Tc00.1047053508879.120, Uncharacterized protein in Trypanosoma cruzi [Q4DXE4]

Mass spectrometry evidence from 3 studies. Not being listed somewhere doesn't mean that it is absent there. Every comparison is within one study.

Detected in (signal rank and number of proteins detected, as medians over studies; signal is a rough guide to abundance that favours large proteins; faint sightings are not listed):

  cultured cells | #1000 of 1900 (1 study)
  epimastigotes | #3800 of 7500 (1 study)

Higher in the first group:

  Trypanosoma cruzi Sylvio X10 metacyclic trypomastigotes purified from culture vs Trypanosoma cruzi Sylvio X10 epimastigotes from axenic culture | metacyclic trypomastigotes vs epimastigotes | 1.9x (n=4)